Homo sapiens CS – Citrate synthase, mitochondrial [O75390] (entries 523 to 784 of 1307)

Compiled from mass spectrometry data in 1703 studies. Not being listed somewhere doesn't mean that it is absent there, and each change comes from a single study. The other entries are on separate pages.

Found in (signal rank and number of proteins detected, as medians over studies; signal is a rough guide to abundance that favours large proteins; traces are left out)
- SQ20B cells  rank 310 of 3200 (1 study)
- ECRF24 cells  rank 310 of 3300 (1 study)
- MRC-5 cells (Homo sapiens with Simian adenovirus Y25 with Severe acute respiratory syndrome coronavirus 2)  rank 420 of 5900 (1 study)
- keratinocytes  rank 350 of 4100 (6 studies, 290 to 640)
- Huh-7 Lunet cells  rank 280 of 2700 (1 study)
- thymus  rank 300 of 3100 (1 study)
- SK-N-SH cells (Homo sapiens with Japanese encephalitis virus)  rank 310 of 3200 (1 study)
- pluripotent stem cell-derived neurons  rank 350 of 4100 (1 study)
- T cells  rank 330 of 3700 (7 studies, 100 to 440)
- midbrain organoids  rank 360 of 4400 (2 studies, 250 to 470)
- PL-21 cells  rank 420 of 5700 (1 study)
- white matter  rank 240 of 2000 (6 studies, 130 to 310)
- exocrine pancreas parenchyma  rank 270 of 2500 (1 study)
- GP2d cells  rank 430 of 6200 (1 study)
- HUVEC-CS cells  rank 420 of 5900 (1 study)
- bone marrow  rank 340 of 3800 (2 studies, 290 to 390)
- pancreatic tumor epithelium  rank 310 of 3200 (1 study)
- SD-1 cells  rank 420 of 5700 (1 study)
- U251 cells  rank 410 of 5400 (3 studies, 160 to 460)
- Caco-2 cells (Homo sapiens with Severe acute respiratory syndrome coronavirus 2)  rank 400 of 5100 (4 studies, 190 to 730)
- H1792 cells  rank 300 of 2900 (1 study)
- PC-3 and PC-3M cells  rank 280 of 2600 (1 study)
- neutrophils  rank 300 of 2900 (5 studies, 160 to 540)
- MM.1S cells  rank 410 of 5400 (7 studies, 240 to 760)
- ES-2 cells  rank 390 of 4800 (1 study)
- Panc 10.05 cells  rank 420 of 5500 (1 study)
- dermal fibroblasts  rank 410 of 5300 (10 studies, middle half 350 to 500)
- fibroblasts (Homo sapiens with human cytomegalovirus)  rank 460 of 6600 (1 study)
- mammary epithelial and breast cancer cell lines  rank 370 of 4300 (1 study)
- HPAF-II cells  rank 290 of 2700 (3 studies, 250 to 400)
- NIH:OVCAR-3 cells  rank 400 of 4900 (1 study)
- HMEC-1 cells  rank 330 of 3300 (1 study)
- embryonic stem cells  rank 480 of 7100 (6 studies, 260 to 1400)
- internal thoracic artery endothelial cells  rank 310 of 3000 (1 study)
- iPSC-derived astrocytes (Homo sapiens with JC polyomavirus)  rank 490 of 7600 (1 study)
- liver microtissues  rank 210 of 1300 (1 study)
- osteoblasts  rank 480 of 7100 (1 study)
- ACHN cells  rank 340 of 3400 (1 study)
- foreskin fibroblasts  rank 310 of 3000 (3 studies, 250 to 910)
- HPB-ALL cells  rank 330 of 3200 (1 study)
- MM6 cells  rank 450 of 5900 (1 study)
- esophageal epithelium  rank 290 of 2500 (1 study)
- lentoid bodies  rank 540 of 8700 (1 study)
- breast cell lines  rank 280 of 2300 (1 study)
- jejunal enteroids  rank 480 of 6700 (1 study)
- monocyte-derived dendritic cells  rank 270 of 2100 (1 study)
- Burkitt lymphoma tumor  rank 410 of 4900 (1 study)
- activated CD4+ T cells  rank 340 of 3400 (1 study)
- OCI-AML3 cells  rank 390 of 4300 (3 studies, 300 to 400)
- A2780 cells  rank 460 of 6100 (4 studies, 360 to 680)
- JSQ-3 cells  rank 340 of 3300 (1 study)
- glioblastoma tumor  rank 330 of 3100 (1 study)
- pancreas  rank 360 of 3600 (6 studies, 260 to 1000)
- placental villi (Homo sapiens with Zika virus)  rank 340 of 3200 (1 study)
- SNU-423 cells  rank 490 of 6600 (1 study)
- BT-549 cells  rank 460 of 5900 (4 studies, 200 to 640)
- HFFF2 cells  rank 490 of 6700 (1 study)
- SUIT-2 cells  rank 290 of 2300 (2 studies, 260 to 320)
- MFM223 and MDA-MB-231 cells  rank 500 of 6900 (1 study)
- pancreatic stroma  rank 270 of 2000 (1 study)
- T2 cells  rank 420 of 4700 (1 study)
- colon submucosa/wall  rank 330 of 3000 (1 study)
- head and neck squamous cell carcinoma tumor  rank 590 of 9200 (1 study)
- A-498 cells  rank 450 of 5300 (2 studies, 440 to 460)
- NALM-6 cells  rank 550 of 8100 (1 study)
- liver spheroids  rank 380 of 3700 (2 studies, 280 to 470)
- GSC456 glioblastoma stem cells  rank 520 of 7000 (1 study)
- iPS cells  rank 360 of 3400 (5 studies, 350 to 430)
- 1411H cells  rank 280 of 2100 (1 study)
- A1847 cells  rank 410 of 4400 (1 study)
- NCI-H838 cells  rank 350 of 3100 (1 study)
- LNCaP-abl cells  rank 270 of 1900 (1 study)
- ileum  rank 370 of 3500 (1 study)
- fibroblasts  rank 470 of 5700 (6 studies, 270 to 720)
- UM-UC-3 cells  rank 400 of 4100 (2 studies, 320 to 480)
- 1321N1 cells  rank 650 of 11000 (1 study)
- H226 cells  rank 350 of 3100 (1 study)
- U-937 cells  rank 440 of 4900 (7 studies, 160 to 640)
- iPSC-derived cortical neurons  rank 460 of 5500 (2 studies, 380 to 540)
- OSU-CLL cells  rank 180 of 840 (1 study)
- SCC13 cells  rank 420 of 4400 (1 study)
- Tig120 fibroblasts  rank 370 of 3500 (1 study)
- iPSC-derived neuronal cells  rank 550 of 7600 (1 study)
- NT2 cells  rank 490 of 6100 (2 studies, 290 to 700)
- HaCaT cells (Homo sapiens with Human alphaherpesvirus 1)  rank 480 of 5800 (1 study)
- anterior lens capsule  rank 470 of 5500 (1 study)
- bone marrow leukemic blasts  rank 300 of 2200 (1 study)
- EBC-1 cells  rank 450 of 5000 (2 studies, 150 to 740)
- triple-negative breast cancer cells  rank 300 of 2300 (1 study)
- HCT-15 cells  rank 490 of 5900 (2 studies, 360 to 620)
- trophoblast stem cells  rank 460 of 5200 (2 studies, 190 to 740)
- thrombus  rank 270 of 1800 (2 studies, 160 to 380)
- bone marrow stromal cells  rank 340 of 2800 (2 studies)
- alveolar type 2 epithelial cells  rank 330 of 2600 (1 study)
- oral squamous cell carcinoma  rank 430 of 4600 (1 study)
- pericytes (Homo sapiens with Severe acute respiratory syndrome coronavirus 2)  rank 520 of 6500 (1 study)
- trophectoderm stem cells  rank 350 of 3000 (1 study)
- HFFF-TERT fibroblasts (Homo sapiens with human cytomegalovirus)  rank 490 of 5800 (1 study)
- HFFF-TERT fibroblasts (Homo sapiens with Human betaherpesvirus 5)  rank 540 of 7000 (2 studies, 260 to 820)
- hair shaft  rank 140 of 440 (3 studies, 67 to 140)
- cortical neurons  rank 300 of 2200 (1 study)
- 143B cells  rank 440 of 4500 (1 study)
- HPAC cells  rank 320 of 2400 (3 studies, 290 to 390)
- intracellular in epithelial cells (Pseudomonas aeruginosa with Homo sapiens)  rank 420 of 4200 (1 study)
- Capan-2 cells  rank 320 of 2400 (3 studies, 180 to 360)
- pericytes (Homo sapiens with Human immunodeficiency virus 1 with Severe acute respiratory syndrome coronavirus 2)  rank 530 of 6500 (1 study)
- CCRF-CEM cells  rank 400 of 3600 (1 study)
- gingival crevicular fluid (Homo sapiens with microbial community)  rank 320 of 2500 (1 study)
- Jurkat cells  rank 490 of 5600 (19 studies, middle half 320 to 640)
- duodenum  rank 240 of 1300 (2 studies, 200 to 280)
- carotid artery  rank 310 of 2200 (1 study)
- Caki-1 cells  rank 310 of 2200 (3 studies, 200 to 370)
- RPTEC/TERT1 cells  rank 380 of 3300 (2 studies, 360 to 400)
- cardiac fibroblasts  rank 380 of 3200 (2 studies, 330 to 420)
- hepatocyte spheroids  rank 380 of 3200 (3 studies, 300 to 530)
- AMO-1 cells  rank 420 of 3900 (2 studies, 170 to 670)
- skin fibroblasts  rank 430 of 4100 (9 studies, middle half 280 to 470)
- primary hepatocytes  rank 480 of 4900 (3 studies, 290 to 630)
- thyroid gland  rank 430 of 4000 (3 studies, 160 to 660)
- MDA-MB-231 cells  rank 440 of 4100 (40 studies, middle half 340 to 630)
- hESC-derived organoids  rank 580 of 7200 (1 study)
- air-liquid interface bronchial epithelial cultures (Homo sapiens with Rhinovirus C)  rank 300 of 1900 (1 study)
- placental villi  rank 400 of 3200 (1 study)
- WI-38 cells  rank 350 of 2500 (1 study)
- differentiated SH-SY5Y cells  rank 260 of 1300 (1 study)
- adipose-derived stem cells  rank 390 of 3100 (1 study)
- PEER cells  rank 410 of 3400 (1 study)
- aortic valve  rank 430 of 3800 (1 study)
- dental pulp stem cells  rank 470 of 4400 (1 study)
- SKM-1 cells  rank 550 of 6000 (1 study)
- KMS-34 cells  rank 480 of 4700 (1 study)
- iPSC-derived cardioids  rank 480 of 4600 (1 study)
- RPE1 cells  rank 390 of 3000 (5 studies, 180 to 740)
- placenta  rank 280 of 1600 (3 studies, 230 to 490)
- iPSC-derived podocytes  rank 420 of 3400 (1 study)
- pancreatic stellate cells  rank 380 of 2800 (2 studies, 160 to 590)
- HCC827 cells  rank 480 of 4500 (2 studies, 290 to 670)
- A549 cells (Homo sapiens with Severe acute respiratory syndrome coronavirus 2)  rank 460 of 4100 (4 studies, 250 to 610)
- KG-1 cells  rank 560 of 6000 (1 study)
- breast  rank 340 of 2300 (6 studies, 210 to 610)
- hTERT RPE-1 cells  rank 600 of 7100 (3 studies, 250 to 850)
- SUP-T1 cells  rank 370 of 2700 (2 studies, 310 to 440)
- oocytes  rank 310 of 1900 (1 study)
- naive pluripotent stem cells  rank 470 of 4300 (1 study)
- HSB-2 cells  rank 420 of 3300 (1 study)
- KARPAS-45 cells  rank 420 of 3400 (1 study)
- Huh7 cells (Homo sapiens with Severe acute respiratory syndrome coronavirus 2)  rank 560 of 5900 (2 studies, 130 to 980)
- podocytes  rank 380 of 2700 (2 studies, 350 to 400)
- intermediate monocytes  rank 470 of 4100 (1 study)
- HPDE cells  rank 370 of 2500 (1 study)
- NCI-H1650 cells  rank 420 of 3300 (1 study)
- LM3 cells  rank 540 of 5300 (1 study)
- anus  rank 370 of 2600 (1 study)
- MDA-MB-468 cells  rank 550 of 5600 (5 studies, 200 to 740)
- blastocyst  rank 560 of 5800 (1 study)
- GAMG cells  rank 620 of 7000 (2 studies, 400 to 840)
- liver  rank 510 of 4700 (21 studies, middle half 420 to 630)
- teratoma  rank 440 of 3400 (1 study)
- pancreatic tumor  rank 530 of 5100 (4 studies, 360 to 550)
- SW1710 cells  rank 380 of 2500 (1 study)
- HaCaT cells  rank 360 of 2300 (10 studies, middle half 250 to 520)
- MOLT-16 cells  rank 440 of 3400 (1 study)
- ARPE-19 cells  rank 610 of 6600 (2 studies, 360 to 860)
- cytotrophoblast progenitor cells  rank 410 of 2900 (1 study)
- epidermis  rank 330 of 1900 (5 studies, 140 to 460)
- Hs 766T cells  rank 370 of 2400 (2 studies, 340 to 400)
- A549-hACE2 cells  rank 620 of 6700 (1 study)
- nasal mucosa  rank 380 of 2400 (2 studies, 360 to 400)
- H1944 cells  rank 400 of 2700 (1 study)
- ventricular zone  rank 390 of 2600 (1 study)
- bone marrow plasma cells  rank 540 of 4900 (2 studies, 480 to 610)
- cerebral arteries  rank 160 of 430 (1 study)
- OV81.2 cells  rank 660 of 7200 (1 study)
- epidermis of skin equivalent  rank 470 of 3700 (1 study)
- HFF-1 cells (Homo sapiens with Monkeypox virus)  rank 430 of 3000 (1 study)
- bile duct  rank 410 of 2800 (2 studies, 240 to 580)
- LOUCY cells  rank 470 of 3600 (1 study)
- lung  rank 440 of 3200 (10 studies, middle half 200 to 520)
- decidua  rank 340 of 1900 (1 study)
- epithelium overlying fibroblastic foci  rank 400 of 2500 (1 study)
- H9 embryonic stem cells  rank 530 of 4600 (1 study)
- HFF cells infected with parasites (Toxoplasma gondii with Homo sapiens)  rank 500 of 4000 (1 study)
- hepatic progenitor cells  rank 460 of 3400 (1 study)
- semen  rank 340 of 1800 (1 study)
- prostate  rank 400 of 2500 (3 studies, 320 to 420)
- kidney organoids  rank 500 of 3800 (2 studies, 490 to 510)
- lung alveoli  rank 330 of 1700 (1 study)
- A431/CCKBR cells  rank 480 of 3500 (1 study)
- vertebral bone  rank 150 of 360 (1 study)
- lymph node perfusate  rank 310 of 1500 (1 study)
- SCaBER cells  rank 600 of 5400 (1 study)
- CD34+ hematopoietic stem/progenitor cells  rank 680 of 7000 (1 study)
- fibroblasts (Homo sapiens with Murine respirovirus)  rank 700 of 7300 (1 study)
- A549-hACE2 cells (Homo sapiens with Severe acute respiratory syndrome coronavirus 2)  rank 670 of 6700 (1 study)
- skin  rank 440 of 2900 (13 studies, middle half 370 to 540)
- iPSC-derived midbrain progenitor cells  rank 670 of 6700 (1 study)
- C-28/I2 cells  rank 510 of 3800 (1 study)
- ACH-3P cells  rank 420 of 2600 (1 study)
- CFPAC-1 cells  rank 390 of 2200 (2 studies, 380 to 400)
- stem cell-derived islets  rank 570 of 4700 (1 study)
- H1688 cells  rank 390 of 2200 (1 study)
- esophagus  rank 440 of 2800 (6 studies, 120 to 500)
- dermal interstitial fluid  rank 300 of 1300 (1 study)
- iPSC-derived retinal pigment epithelium  rank 730 of 7600 (1 study)
- HFFF-TERT fibroblasts (Homo sapiens with Vaccinia virus)  rank 710 of 6900 (2 studies, 480 to 940)
- colon cancer cells  rank 660 of 6100 (1 study)
- MO3.13 cells  rank 360 of 1800 (4 studies, 85 to 400)
- mitral valve  rank 460 of 3000 (1 study)
- HBEC3-KT cells  rank 580 of 4600 (1 study)
- neuroblastoma cells  rank 340 of 1600 (3 studies, 100 to 380)
- cerebral thrombus  rank 200 of 530 (1 study)
- bronchoalveolar lavage fluid  rank 490 of 3200 (2 studies, 270 to 710)
- skeletal muscle myotubes  rank 500 of 3400 (2 studies, 410 to 590)
- gastric tumor stroma  rank 340 of 1500 (1 study)
- myoblasts  rank 450 of 2700 (2 studies, 220 to 680)
- small intestine epithelium  rank 260 of 890 (1 study)
- BxPC-3 cells  rank 500 of 3300 (3 studies, 320 to 510)
- BJ-5ta cells  rank 700 of 6400 (1 study)
- ileal surface epithelium  rank 280 of 1100 (1 study)
- RD cells (Homo sapiens with Enterovirus A71)  rank 450 of 2600 (1 study)
- tonsil  rank 520 of 3600 (2 studies, 370 to 680)
- iPSC-derived cardiomyocyte differentiation culture  rank 580 of 4400 (1 study)
- MOLT-4 cells  rank 660 of 5600 (2 studies, 460 to 850)
- urinary bladder  rank 490 of 3100 (2 studies, 440 to 530)
- ALL-SIL cells  rank 510 of 3300 (1 study)
- skull  rank 580 of 4200 (2 studies, 310 to 860)
- mammary gland  rank 280 of 950 (1 study)
- P12-ICHIKAWA cells  rank 520 of 3300 (1 study)
- bone marrow mesenchymal progenitor cells  rank 530 of 3500 (1 study)
- HFFF-TERT fibroblasts  rank 760 of 6900 (2 studies, 510 to 1000)
- honeycomb cyst airway  rank 540 of 3500 (1 study)
- hepatocytes  rank 550 of 3500 (7 studies, 390 to 600)
- BeWo b30 cells  rank 590 of 4000 (1 study)
- meninges  rank 490 of 2800 (2 studies, 210 to 780)
- HCC38 cells  rank 290 of 960 (1 study)
- amnion  rank 440 of 2100 (1 study)
- HFE145 cells  rank 460 of 2400 (1 study)
- mammary xenograft tumor (Homo sapiens with Mus musculus)  rank 860 of 8100 (1 study)
- MDA-MB-436 cells  rank 380 of 1600 (1 study)
- MCF7-TR cells  rank 530 of 3100 (1 study)
- prostate tumor xenograft  rank 370 of 1500 (1 study)
- frontal lobe  rank 520 of 3000 (1 study)
- cerebellar cortex  rank 320 of 1100 (2 studies, 120 to 530)
- lymphoblastoid cells  rank 580 of 3600 (2 studies, 470 to 690)
- PANC-1 and stellate cell co-culture  rank 460 of 2200 (1 study)
- meibomian gland carcinoma cells  rank 600 of 3800 (1 study)
- luminal progenitor cells  rank 740 of 5800 (1 study)
- small airway  rank 500 of 2600 (1 study)
- MDA-MB-231-LM2 cells  rank 740 of 5600 (1 study)
- leukocytes  rank 290 of 880 (1 study)
- peripheral blood leukocytes  rank 640 of 4100 (1 study)
- coronary artery smooth muscle cells  rank 600 of 3600 (2 studies, 470 to 730)
- testicular peritubular cells  rank 510 of 2600 (2 studies, 480 to 530)
- T24 cells  rank 670 of 4400 (4 studies, 150 to 1400)
- carotid atherosclerotic plaque  rank 560 of 3000 (2 studies, 510 to 600)
- aortic smooth muscle cells  rank 740 of 5300 (1 study)
- KG-1a cells  rank 790 of 6000 (1 study)
- AC16 cells (Homo sapiens with Severe acute respiratory syndrome coronavirus 2)  rank 680 of 4400 (1 study)
- neural stem cell spheroids  rank 530 of 2600 (1 study)
- sputum  rank 480 of 2200 (2 studies, 300 to 680)
- dermis  rank 490 of 2300 (3 studies, 340 to 550)
- MRC-5 cells  rank 720 of 4700 (2 studies, 410 to 1000)